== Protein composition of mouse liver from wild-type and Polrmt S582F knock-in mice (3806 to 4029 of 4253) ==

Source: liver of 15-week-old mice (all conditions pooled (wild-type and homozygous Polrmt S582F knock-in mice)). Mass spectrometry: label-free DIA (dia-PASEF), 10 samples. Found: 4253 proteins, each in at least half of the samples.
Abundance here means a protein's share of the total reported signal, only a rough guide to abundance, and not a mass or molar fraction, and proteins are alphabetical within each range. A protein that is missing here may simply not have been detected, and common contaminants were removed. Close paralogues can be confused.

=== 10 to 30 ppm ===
Symbol	Name
Anks1a	Ankyrin repeat and SAM domain-containing protein 1A
Arhgap12	Rho GTPase-activating protein 12
Dlg3	Disks large homolog 3
Ehd2	EH domain-containing protein 2
Flnc	Filamin-C
Ggt5	Glutathione hydrolase 5 proenzyme
Hook1	Protein Hook homolog 1
Itch	E3 ubiquitin-protein ligase Itchy
Mbd2	Methyl-CpG-binding domain protein 2
Mlkl	Mixed lineage kinase domain-like protein
P10404	MLV-related proviral Env polyprotein
Phgdh	D-3-phosphoglycerate dehydrogenase
Rab8b	Ras-related protein Rab-8B
Rdh10	Retinol dehydrogenase 10
Relch	RAB11-binding protein RELCH
Slc25a44	Solute carrier family 25 member 44
Tbc1d13	TBC1 domain family member 13
Tifa	TRAF-interacting protein with FHA domain-containing protein A
Vars2	Valine--tRNA ligase, mitochondrial
Zw10	Centromere/kinetochore protein zw10 homolog

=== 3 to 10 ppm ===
Gene	Protein
Aasdhppt	L-aminoadipate-semialdehyde dehydrogenase-phosphopantetheinyl transferase
Abcc3	ATP-binding cassette sub-family C member 3
Abhd4	(Lyso)-N-acylphosphatidylethanolamine lipase
Abhd5	1-acylglycerol-3-phosphate O-acyltransferase ABHD5
Abitram	Protein Abitram
Actn2	Alpha-actinin-2
Add2	Beta-adducin
Agk	Acylglycerol kinase, mitochondrial
Agpat5	1-acyl-sn-glycerol-3-phosphate acyltransferase epsilon
Ahcyl2	Putative adenosylhomocysteinase 3
Akap8	A-kinase anchor protein 8
Ankle2	Ankyrin repeat and LEM domain-containing protein 2
Appl2	DCC-interacting protein 13-beta
Arap1	Arf-GAP with Rho-GAP domain, ANK repeat and PH domain-containing protein 1
Armc10	Armadillo repeat-containing protein 10
Armc6	Armadillo repeat-containing protein 6
Armt1	Damage-control phosphatase ARMT1
Arrb1	Beta-arrestin-1
Asb13	Ankyrin repeat and SOCS box protein 13
Ascc3	Activating signal cointegrator 1 complex subunit 3
Asns	Asparagine synthetase [glutamine-hydrolyzing]
Bag1	BAG family molecular chaperone regulator 1
Bcat2	Branched-chain-amino-acid aminotransferase, mitochondrial
Bckdk	Branched-chain alpha-ketoacid dehydrogenase kinase
Birc6	Dual E2 ubiquitin-conjugating enzyme/E3 ubiquitin-protein ligase BIRC6
Bst1	ADP-ribosyl cyclase/cyclic ADP-ribose hydrolase 2
Carnmt1	Carnosine N-methyltransferase
Ccdc43	Coiled-coil domain-containing protein 43
Cdc42ep1	Cdc42 effector protein 1
Cdk13	Cyclin-dependent kinase 13
Cfp	Properdin
Ckap5	Cytoskeleton-associated protein 5
Clcc1	Chloride channel CLIC-like protein 1
Clptm1l	Lipid scramblase CLPTM1L
COA4	Cytochrome c oxidase assembly factor 4 homolog, mitochondrial
Cobl	Protein cordon-bleu
Cog3	Conserved oligomeric Golgi complex subunit 3
Commd5	COMM domain-containing protein 5
Cradd	Death domain-containing protein CRADD
Cstf3	Cleavage stimulation factor subunit 3
Ctcf	Transcriptional repressor CTCF
Cyp17a1	Steroid 17-alpha-hydroxylase/17,20 lyase
Cyp39a1	24-hydroxycholesterol 7-alpha-hydroxylase
Dalrd3	DALR anticodon-binding domain-containing protein 3
Ddhd2	Triacylglycerol hydrolase DDHD2
Ddx28	Probable ATP-dependent RNA helicase DDX28
Ddx47	Probable ATP-dependent RNA helicase DDX47
Depdc7	DEP domain-containing protein 7
Dhodh	Dihydroorotate dehydrogenase (quinone), mitochondrial
Diaph2	Protein diaphanous homolog 2
Dipk2a	Divergent protein kinase domain 2A
Dmac2	Distal membrane-arm assembly complex protein 2
Dnlz	DNL-type zinc finger protein
Dph5	Diphthine methyl ester synthase
Dpm3	Dolichol-phosphate mannosyltransferase subunit 3
Dusp28	Dual specificity phosphatase 28
Edem2	ER degradation-enhancing alpha-mannosidase-like protein 2
Edem3	ER degradation-enhancing alpha-mannosidase-like protein 3
Eif1ax	Eukaryotic translation initiation factor 1A, X-chromosomal
Eif4e2	Eukaryotic translation initiation factor 4E type 2
Ell	RNA polymerase II elongation factor ELL
Fbxo30	F-box only protein 30
Fhip2a	FHF complex subunit HOOK interacting protein 2A
Fhit	Bis(5'-adenosyl)-triphosphatase
Fmo4	Dimethylaniline monooxygenase [N-oxide-forming] 4
Fmod	Fibromodulin
Fpgs	Folylpolyglutamate synthase, mitochondrial
Gab1	GRB2-associated-binding protein 1
Galnt2	Polypeptide N-acetylgalactosaminyltransferase 2
Gatm	Glycine amidinotransferase, mitochondrial
Gbp3	Guanylate-binding protein 3
Ggh	Gamma-glutamyl hydrolase
Glt1d1	Glycosyltransferase 1 domain-containing protein 1
Gucy1b1	Guanylate cyclase soluble subunit beta-1
H2ac21	Histone H2A type 2-B
Heatr3	HEAT repeat-containing protein 3
Hexim1	Protein HEXIM1
Hk3	Hexokinase-3
Hkdc1	Hexokinase HKDC1
Hm13	Signal peptide peptidase
Ifit3	Interferon-induced protein with tetratricopeptide repeats 3
Igf1	Insulin-like growth factor 1
Igfals	Insulin-like growth factor-binding protein complex acid labile subunit
Igfbp4	Insulin-like growth factor-binding protein 4
Ighv3-6	Ig heavy chain V region 3-6
Ints3	Integrator complex subunit 3
Irf6	Interferon regulatory factor 6
Itgb3	Integrin beta-3
Itih3	Inter-alpha-trypsin inhibitor heavy chain H3
Kdm1a	Lysine-specific histone demethylase 1A
Klhdc4	Kelch domain-containing protein 4
Lama5	Laminin subunit alpha-5
Lig3	DNA ligase 3
Lmf2	Lipase maturation factor 2
Ltv1	Protein LTV1 homolog
Lyve1	Lymphatic vessel endothelial hyaluronic acid receptor 1
Mapk9	Mitogen-activated protein kinase 9
Mars2	Methionine--tRNA ligase, mitochondrial
Masp2	Mannan-binding lectin serine protease 2
Mettl13	eEF1A lysine and N-terminal methyltransferase
Mon2	Protein MON2 homolog
Mrpl30	Large ribosomal subunit protein uL30m
Mrpl52	Large ribosomal subunit protein mL52
Mrps25	Small ribosomal subunit protein mS25
Mrtfb	Myocardin-related transcription factor B
Myl2	Myosin regulatory light chain 2, ventricular/cardiac muscle isoform
Myo5b	Unconventional myosin-Vb
Naa25	N-alpha-acetyltransferase 25, NatB auxiliary subunit
Nbr1	Next to BRCA1 gene 1 protein
Nceh1	Neutral cholesterol ester hydrolase 1
Ncf1	Neutrophil cytosol factor 1
Ndufaf5	Arginine-hydroxylase NDUFAF5, mitochondrial
Nfx1	Transcriptional repressor NF-X1
Nfyc	Nuclear transcription factor Y subunit gamma
Nifk	MKI67 FHA domain-interacting nucleolar phosphoprotein
Nrbp1	Nuclear receptor-binding protein
Nt5c2	Cytosolic purine 5'-nucleotidase
Oga	Protein O-GlcNAcase
Pak1ip1	p21-activated protein kinase-interacting protein 1
Parp3	Protein mono-ADP-ribosyltransferase PARP3
Patj	InaD-like protein
Pdcl3	Phosducin-like protein 3
Pde3b	cGMP-inhibited 3',5'-cyclic phosphodiesterase 3B
Pds5b	Sister chromatid cohesion protein PDS5 homolog B
Pes1	Pescadillo homolog
Pex3	Peroxisomal biogenesis factor 3
Pgam2	Phosphoglycerate mutase 2
Phax	Phosphorylated adapter RNA export protein
Pid1	PTB-containing, cubilin and LRP1-interacting protein
Pik3c2a	Phosphatidylinositol 4-phosphate 3-kinase C2 domain-containing subunit alpha
Pip4p1	Type 1 phosphatidylinositol 4,5-bisphosphate 4-phosphatase
Plekha6	Pleckstrin homology domain-containing family A member 6
Plekho2	Pleckstrin homology domain-containing family O member 2
Polg2	DNA polymerase subunit gamma-2
Pou2f1	POU domain, class 2, transcription factor 1
Ppp1r11	E3 ubiquitin-protein ligase PPP1R11
Ppp1r3b	Protein phosphatase 1 regulatory subunit 3B
Ppp2r1b	Serine/threonine-protein phosphatase 2A 65 kDa regulatory subunit A beta isoform
Ppp4r2	Serine/threonine-protein phosphatase 4 regulatory subunit 2
Ppp6r1	Serine/threonine-protein phosphatase 6 regulatory subunit 1
Ppp6r2	Serine/threonine-protein phosphatase 6 regulatory subunit 2
Prg2	Bone marrow proteoglycan
Pros1	Vitamin K-dependent protein S
Prox1	Prospero homeobox protein 1
Psme3ip1	PSME3-interacting protein
Ptpn12	Tyrosine-protein phosphatase non-receptor type 12
Ptpra	Receptor-type tyrosine-protein phosphatase alpha
Pycard	Apoptosis-associated speck-like protein containing a CARD
Pyroxd2	Pyridine nucleotide-disulfide oxidoreductase domain-containing protein 2
Q9CYI0	Protein Njmu-R1
Q9D7E4	UPF0449 protein C19orf25 homolog
Raf1	RAF proto-oncogene serine/threonine-protein kinase
Ranbp9	Ran-binding protein 9
Rbm7	RNA-binding protein 7
Rnf126	E3 ubiquitin-protein ligase RNF126
Rnf214	RING finger protein 214
Rpp25l	Ribonuclease P protein subunit p25-like protein
Rps6kb1	Ribosomal protein S6 kinase beta-1
RtcA	RNA 3'-terminal phosphate cyclase
Scaf4	SR-related and CTD-associated factor 4
Sdf4	45 kDa calcium-binding protein
Seh1l	Nucleoporin SEH1
Sel1l	Protein sel-1 homolog 1
Siglec1	Sialoadhesin
Slc30a1	Proton-coupled zinc antiporter SLC30A1
Slc6a13	Sodium- and chloride-dependent GABA transporter 2
Smoc1	SPARC-related modular calcium-binding protein 1
Smpdl3a	Cyclic GMP-AMP phosphodiesterase SMPDL3A
Spp2	Secreted phosphoprotein 24
Srbd1	S1 RNA-binding domain-containing protein 1
Stard4	StAR-related lipid transfer protein 4
Stk3	Serine/threonine-protein kinase 3
Sts	Steryl-sulfatase
Taok1	Serine/threonine-protein kinase TAO1
Tbc1d24	TBC1 domain family member 24
Tbrg4	FAST kinase domain-containing protein 4
Tmcc1	Transmembrane and coiled-coil domains protein 1
Tmem33	Transmembrane protein 33
Tox4	TOX high mobility group box family member 4
Trafd1	TRAF-type zinc finger domain-containing protein 1
Trappc4	Trafficking protein particle complex subunit 4
Trappc5	Trafficking protein particle complex subunit 5
Trim65	E3 ubiquitin-protein ligase TRIM65
Trmt1	tRNA (guanine(26)-N(2))-dimethyltransferase
Tssc4	U5 small nuclear ribonucleoprotein TSSC4
Txnl4b	Thioredoxin-like protein 4B
Uba6	Ubiquitin-like modifier-activating enzyme 6
Ube2b	Ubiquitin-conjugating enzyme E2 B
Ube4b	Ubiquitin conjugation factor E4 B
Ubr2	E3 ubiquitin-protein ligase UBR2
Ubr3	E3 ubiquitin-protein ligase UBR3
Ubxn6	UBX domain-containing protein 6
Upf2	Regulator of nonsense transcripts 2
Vps53	Vacuolar protein sorting-associated protein 53 homolog
Washc5	WASH complex subunit 5
Wdr45	WD repeat domain phosphoinositide-interacting protein 4
Wdr73	Integrator complex assembly factor WDR73
Ylpm1	YLP motif-containing protein 1
Yrdc	Threonylcarbamoyl-AMP synthase
Zc3h14	Zinc finger CCCH domain-containing protein 14
Zfyve21	Zinc finger FYVE domain-containing protein 21
Zmiz1	Zinc finger MIZ domain-containing protein 1
Znf22	Zinc finger protein 22
Znf622	Cytoplasmic 60S subunit biogenesis factor ZNF622